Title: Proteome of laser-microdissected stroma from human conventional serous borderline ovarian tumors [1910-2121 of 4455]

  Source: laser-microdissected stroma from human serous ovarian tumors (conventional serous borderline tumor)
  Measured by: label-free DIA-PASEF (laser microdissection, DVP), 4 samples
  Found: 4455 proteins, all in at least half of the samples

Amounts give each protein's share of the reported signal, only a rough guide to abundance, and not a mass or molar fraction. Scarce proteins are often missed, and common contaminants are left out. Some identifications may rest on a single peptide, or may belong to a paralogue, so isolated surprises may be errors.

gene,accession,protein name,share (ppm),seen in
MAPRE2,Q15555,Microtubule-associated protein RP/EB family member 2,45,4/4
CLCC1,Q96S66,Chloride channel CLIC-like protein 1,45,4/4
HCFC1,P51610,Host cell factor 1,45,4/4
GSTK1,Q9Y2Q3,Glutathione S-transferase kappa 1,45,4/4
CACYBP,Q9HB71,Calcyclin-binding protein,44,4/4
IMPA1,P29218,Inositol monophosphatase 1,44,4/4
DUSP23,Q9BVJ7,Dual specificity protein phosphatase 23,44,4/4
AP3B1,O00203,AP-3 complex subunit beta-1,44,4/4
LAMTOR3,Q9UHA4,Ragulator complex protein LAMTOR3,44,4/4
SNX1,Q13596,Sorting nexin-1,44,4/4
SMTN,P53814,Smoothelin,44,4/4
RAB21,Q9UL25,Ras-related protein Rab-21,44,4/4
WDR26,Q9H7D7,WD repeat-containing protein 26,44,4/4
PFN2,P35080,Profilin-2,44,4/4
LMOD1,P29536,Leiomodin-1,44,4/4
COLGALT2,Q8IYK4,Procollagen galactosyltransferase 2,44,4/4
ACTL6A,O96019,Actin-like protein 6A,44,4/4
SHFL,Q9NUL5,Shiftless antiviral inhibitor of ribosomal frameshifting protein,44,4/4
PI4KA,P42356,Phosphatidylinositol 4-kinase alpha,44,4/4
RIOX1,Q9H6W3,Ribosomal oxygenase 1,44,4/4
ECM2,O94769,Extracellular matrix protein 2,44,4/4
NUP160,Q12769,Nuclear pore complex protein Nup160,44,4/4
MXRA5,Q9NR99,Matrix-remodeling-associated protein 5,44,4/4
NNT,Q13423,"NAD(P) transhydrogenase, mitochondrial",44,4/4
CHTOP,Q9Y3Y2,Chromatin target of PRMT1 protein,44,4/4
SH3GLB1,Q9Y371,Endophilin-B1,44,4/4
COL5A3,P25940,Collagen alpha-3(V) chain,44,3/4
YBX3,P16989,Y-box-binding protein 3,44,4/4
F10,P00742,Coagulation factor X,44,4/4
SRSF10,O75494,Serine/arginine-rich splicing factor 10,44,4/4
FCGBP,Q9Y6R7,IgGFc-binding protein,44,4/4
KIAA1217,Q5T5P2,Sickle tail protein homolog,44,4/4
NUP155,O75694,Nuclear pore complex protein Nup155,44,4/4
VDAC3,Q9Y277,Non-selective voltage-gated ion channel VDAC3,44,4/4
POFUT2,Q9Y2G5,GDP-fucose protein O-fucosyltransferase 2,44,4/4
HTRA1,Q92743,Serine protease HTRA1,44,4/4
SDHB,P21912,"Succinate dehydrogenase [ubiquinone] iron-sulfur subunit, mitochondrial",44,4/4
ARHGEF1,Q92888,Rho guanine nucleotide exchange factor 1,44,4/4
EPN1,Q9Y6I3,Epsin-1,43,4/4
IGSF1,Q8N6C5,Immunoglobulin superfamily member 1,43,3/4
PAPSS1,O43252,Bifunctional 3'-phosphoadenosine 5'-phosphosulfate synthase 1,43,4/4
IGLV3-1,P01715,Immunoglobulin lambda variable 3-1,43,4/4
MACF1,Q9UPN3,"Microtubule-actin cross-linking factor 1, isoforms 1/2/3/4/5",43,4/4
LPCAT2,Q7L5N7,Lysophosphatidylcholine acyltransferase 2,43,4/4
OSTF1,Q92882,Osteoclast-stimulating factor 1,43,4/4
DBT,P11182,"Lipoamide acyltransferase component of branched-chain alpha-keto acid dehydrogenase complex, mitochondrial",43,4/4
MAP1B,P46821,Microtubule-associated protein 1B,43,4/4
ACAA1,P09110,"3-ketoacyl-CoA thiolase, peroxisomal",43,4/4
EPB41L3,Q9Y2J2,Band 4.1-like protein 3,43,4/4
GALNT2,Q10471,Polypeptide N-acetylgalactosaminyltransferase 2,43,4/4
FUNDC2,Q9BWH2,FUN14 domain-containing protein 2,43,4/4
NSUN2,Q08J23,RNA cytosine C(5)-methyltransferase NSUN2,43,4/4
ARL1,P40616,ADP-ribosylation factor-like protein 1,43,4/4
OSBPL1A,Q9BXW6,Oxysterol-binding protein-related protein 1,43,4/4
ITSN1,Q15811,Intersectin-1,43,4/4
GRID1,Q9ULK0,"Glutamate receptor ionotropic, delta-1",43,4/4
NDUFV3,P56181,"NADH dehydrogenase [ubiquinone] flavoprotein 3, mitochondrial",43,4/4
CA1,P00915,Carbonic anhydrase 1,43,4/4
MDN1,Q9NU22,Midasin,43,4/4
PPT1,P50897,Palmitoyl-protein thioesterase 1,43,4/4
TFRC,P02786,Transferrin receptor protein 1,43,4/4
PPID,Q08752,Peptidyl-prolyl cis-trans isomerase D,43,4/4
COX7A2,P14406,"Cytochrome c oxidase subunit 7A2, mitochondrial",43,4/4
BAG2,O95816,BAG family molecular chaperone regulator 2,43,4/4
CSTF2,P33240,Cleavage stimulation factor subunit 2,43,4/4
TEX264,Q9Y6I9,Testis-expressed protein 264,43,4/4
RBM10,P98175,RNA-binding protein 10,43,4/4
NR2F2,P24468,COUP transcription factor 2,43,4/4
ARPC5L,Q9BPX5,Actin-related protein 2/3 complex subunit 5-like protein,42,4/4
OSBP,P22059,Oxysterol-binding protein 1,42,4/4
BPI,P17213,Bactericidal permeability-increasing protein,42,3/4
EDC4,Q6P2E9,Enhancer of mRNA-decapping protein 4,42,4/4
CTBP2,P56545,C-terminal-binding protein 2,42,4/4
ZC3HAV1,Q7Z2W4,Zinc finger CCCH-type antiviral protein 1,42,4/4
DOCK1,Q14185,Dedicator of cytokinesis protein 1,42,4/4
MAPK14,Q16539,Mitogen-activated protein kinase 14,42,4/4
HSPA2,P54652,Heat shock-related 70 kDa protein 2,42,4/4
NDUFA7,O95182,NADH dehydrogenase [ubiquinone] 1 alpha subcomplex subunit 7,42,4/4
CNN1,P51911,Calponin-1,42,4/4
ACSS3,Q9H6R3,"Acyl-CoA synthetase short-chain family member 3, mitochondrial",42,4/4
SNW1,Q13573,SNW domain-containing protein 1,42,4/4
RBM12,Q9NTZ6,RNA-binding protein 12,42,4/4
RMDN3,Q96TC7,Regulator of microtubule dynamics protein 3,42,4/4
MYO9B,Q13459,Unconventional myosin-IXb,42,4/4
AIMP1,Q12904,Aminoacyl tRNA synthase complex-interacting multifunctional protein 1,42,4/4
RPL39/RPL39P5,P62891,Large ribosomal subunit protein eL39,42,3/4
WARS1,P23381,"Tryptophan--tRNA ligase, cytoplasmic",42,4/4
MYG1,Q9HB07,MYG1 exonuclease,42,4/4
STX12,Q86Y82,Syntaxin-12,42,4/4
FTSJ3,Q8IY81,pre-rRNA 2'-O-ribose RNA methyltransferase FTSJ3,42,4/4
TTC38,Q5R3I4,Tetratricopeptide repeat protein 38,42,4/4
PLRG1,O43660,Pleiotropic regulator 1,41,4/4
AAMDC,Q9H7C9,Mth938 domain-containing protein,41,4/4
TOMM34,Q15785,Mitochondrial import receptor subunit TOM34,41,4/4
CAB39,Q9Y376,Calcium-binding protein 39,41,4/4
HPR,P00739,Haptoglobin-related protein,41,3/4
WRNIP1,Q96S55,ATPase WRNIP1,41,4/4
PPM1F,P49593,Protein phosphatase 1F,41,4/4
ELOB,Q15370,Elongin-B,41,4/4
SCYL1,Q96KG9,N-terminal kinase-like protein,41,4/4
PPP2R2A,P63151,Serine/threonine-protein phosphatase 2A 55 kDa regulatory subunit B alpha isoform,41,4/4
SQOR,Q9Y6N5,"Sulfide:quinone oxidoreductase, mitochondrial",41,4/4
GBP1,P32455,Guanylate-binding protein 1,41,4/4
DBN1,Q16643,Drebrin,41,4/4
COL11A1,P12107,Collagen alpha-1(XI) chain,41,4/4
FKBP15,Q5T1M5,FK506-binding protein 15,41,4/4
MBOAT7,Q96N66,Membrane-bound acylglycerophosphatidylinositol O-acyltransferase MBOAT7,41,4/4
SLC27A1,Q6PCB7,Long-chain fatty acid transport protein 1,41,4/4
TMED1,Q13445,Transmembrane emp24 domain-containing protein 1,41,4/4
CD74,P04233,HLA class II histocompatibility antigen gamma chain,41,4/4
RABL6,Q3YEC7,Rab-like protein 6,41,4/4
SGSH,P51688,N-sulphoglucosamine sulphohydrolase,41,4/4
IL4I1,Q96RQ9,L-amino-acid oxidase,41,4/4
TRAPPC4,Q9Y296,Trafficking protein particle complex subunit 4,41,4/4
SSR3,Q9UNL2,Translocon-associated protein subunit gamma,40,4/4
FMC1/LUC7L2,Q96HJ9,Protein FMC1 homolog,40,4/4
NDRG2,Q9UN36,Protein NDRG2,40,4/4
NDUFS4,O43181,"NADH dehydrogenase [ubiquinone] iron-sulfur protein 4, mitochondrial",40,4/4
RUSF1,Q96GQ5,RUS family member 1,40,4/4
ABCF1,Q8NE71,ATP-binding cassette sub-family F member 1,40,4/4
HSPA12A,O43301,Heat shock 70 kDa protein 12A,40,4/4
CLINT1,Q14677,Clathrin interactor 1,40,4/4
HSP90AB4P,Q58FF6,Putative heat shock protein HSP 90-beta 4,40,4/4
LSM2,Q9Y333,U6 snRNA-associated Sm-like protein LSm2,40,4/4
CCDC22,O60826,Coiled-coil domain-containing protein 22,40,4/4
CRYL1,Q9Y2S2,Lambda-crystallin homolog,40,4/4
SIGMAR1,Q99720,Sigma non-opioid intracellular receptor 1,40,4/4
NUP214,P35658,Nuclear pore complex protein Nup214,40,4/4
C4B,P0C0L5,Complement C4-B,40,4/4
PALS2,Q9NZW5,Protein PALS2,40,4/4
NTPCR,Q9BSD7,Cancer-related nucleoside-triphosphatase,40,4/4
ARHGAP25,P42331,Rho GTPase-activating protein 25,40,4/4
SLC35F6,Q8N357,Solute carrier family 35 member F6,40,4/4
CALB2,P22676,Calretinin,40,3/4
DSP,P15924,Desmoplakin,40,4/4
PELP1,Q8IZL8,"Proline-, glutamic acid- and leucine-rich protein 1",40,4/4
IARS2,Q9NSE4,"Isoleucine--tRNA ligase, mitochondrial",40,4/4
PITRM1,Q5JRX3,"Presequence protease, mitochondrial",40,4/4
ITGA6,P23229,Integrin alpha-6,40,4/4
FMNL1,O95466,Formin-like protein 1,40,4/4
NDUFS2,O75306,"NADH dehydrogenase [ubiquinone] iron-sulfur protein 2, mitochondrial",40,4/4
TRA2A,Q13595,Transformer-2 protein homolog alpha,40,4/4
ARFIP1,P53367,Arfaptin-1,40,4/4
DNAJC7,Q99615,DnaJ homolog subfamily C member 7,40,4/4
NMT1,P30419,Glycylpeptide N-tetradecanoyltransferase 1,40,4/4
ERI3,O43414,ERI1 exoribonuclease 3,40,4/4
TAP2,Q03519,Antigen peptide transporter 2,40,4/4
SPCS1,Q9Y6A9,Signal peptidase complex subunit 1,40,4/4
CGN,Q9P2M7,Cingulin,40,2/4
VPS36,Q86VN1,Vacuolar protein-sorting-associated protein 36,39,4/4
PRPSAP2,O60256,Phosphoribosyl pyrophosphate synthase-associated protein 2,39,4/4
FGL2,Q14314,Fibroleukin,39,4/4
TRIM25,Q14258,E3 ubiquitin/ISG15 ligase TRIM25,39,4/4
MYO6,Q9UM54,Unconventional myosin-VI,39,4/4
WDR91,A4D1P6,WD repeat-containing protein 91,39,4/4
UBQLN2,Q9UHD9,Ubiquilin-2,39,4/4
TMEM201,Q5SNT2,Transmembrane protein 201,39,4/4
IDH3A,P50213,"Isocitrate dehydrogenase [NAD] subunit alpha, mitochondrial",39,4/4
PFKL,P17858,"ATP-dependent 6-phosphofructokinase, liver type",39,4/4
ACY1,Q03154,Aminoacylase-1,39,4/4
C8orf33,Q9H7E9,UPF0488 protein C8orf33,39,4/4
TIMM44,O43615,Mitochondrial import inner membrane translocase subunit TIM44,39,4/4
ASMTL,O95671,Probable bifunctional dTTP/UTP pyrophosphatase/methyltransferase protein,39,4/4
FAM162A,Q96A26,Protein FAM162A,39,4/4
EMC1,Q8N766,ER membrane protein complex subunit 1,39,4/4
SUMO3/SUMO2/SUMO4,P55854,Small ubiquitin-related modifier 3,39,4/4
CCDC47,Q96A33,PAT complex subunit CCDC47,39,4/4
HS1BP3,Q53T59,HCLS1-binding protein 3,39,4/4
PYGL,P06737,"Glycogen phosphorylase, liver form",39,4/4
GYG1,P46976,Glycogenin-1,39,4/4
PRKAG1,P54619,5'-AMP-activated protein kinase subunit gamma-1,39,4/4
SFXN1,Q9H9B4,Sideroflexin-1,39,4/4
PPP1R9B,Q96SB3,Neurabin-2,39,4/4
NIPSNAP1,Q9BPW8,Protein NipSnap homolog 1,39,4/4
CC2D1B,Q5T0F9,Coiled-coil and C2 domain-containing protein 1B,39,3/4
LARP1,Q6PKG0,La-related protein 1,39,4/4
ZFR,Q96KR1,Zinc finger RNA-binding protein,39,4/4
BROX,Q5VW32,BRO1 domain-containing protein BROX,39,4/4
FAM120B,Q96EK7,Constitutive coactivator of peroxisome proliferator-activated receptor gamma,39,4/4
DDX51,Q8N8A6,ATP-dependent RNA helicase DDX51,39,4/4
CHMP1B,Q7LBR1,Charged multivesicular body protein 1b,39,4/4
NUP88,Q99567,Nuclear pore complex protein Nup88,39,4/4
ARF6,P62330,ADP-ribosylation factor 6,39,4/4
ALG1,Q9BT22,Chitobiosyldiphosphodolichol beta-mannosyltransferase,39,4/4
ARL8A,Q96BM9,ADP-ribosylation factor-like protein 8A,39,3/4
SCAMP1,O15126,Secretory carrier-associated membrane protein 1,39,4/4
SLC39A7,Q92504,Zinc transporter SLC39A7,39,4/4
EIF3J,O75822,Eukaryotic translation initiation factor 3 subunit J,39,4/4
ATP6V0A1,Q93050,V-type proton ATPase 116 kDa subunit a 1,38,4/4
JPT2,Q9H910,Jupiter microtubule associated homolog 2,38,4/4
AURKC,Q9UQB9,Aurora kinase C,38,3/4
IPO5,O00410,Importin-5,38,4/4
ENPP1,P22413,Ectonucleotide pyrophosphatase/phosphodiesterase family member 1,38,4/4
CAVIN3,Q969G5,Caveolae-associated protein 3,38,4/4
CCDC124,Q96CT7,Coiled-coil domain-containing protein 124,38,4/4
RPA2,P15927,Replication protein A 32 kDa subunit,38,4/4
SUPT16H,Q9Y5B9,FACT complex subunit SPT16,38,4/4
NUDCD2,Q8WVJ2,NudC domain-containing protein 2,38,4/4
TMEM126A,Q9H061,Transmembrane protein 126A,38,4/4
GLRX,P35754,Glutaredoxin-1,38,4/4
PRPF3,O43395,U4/U6 small nuclear ribonucleoprotein Prp3,38,4/4
MAOA,P21397,Amine oxidase [flavin-containing] A,38,4/4
SH3GLB2,Q9NR46,Endophilin-B2,38,4/4
SLC44A2,Q8IWA5,Choline transporter-like protein 2,38,4/4
WDR18,Q9BV38,WD repeat-containing protein 18,38,4/4
CMAS,Q8NFW8,N-acylneuraminate cytidylyltransferase,38,4/4
ATP13A1,Q9HD20,Endoplasmic reticulum transmembrane helix translocase,38,4/4
FIP1L1,Q6UN15,Pre-mRNA 3'-end-processing factor FIP1,38,4/4
NPLOC4,Q8TAT6,Nuclear protein localization protein 4 homolog,38,4/4
CRACR2B,Q8N4Y2,EF-hand calcium-binding domain-containing protein 4A,38,3/4
SEC63,Q9UGP8,Translocation protein SEC63 homolog,38,4/4
COLEC12,Q5KU26,Collectin-12,38,4/4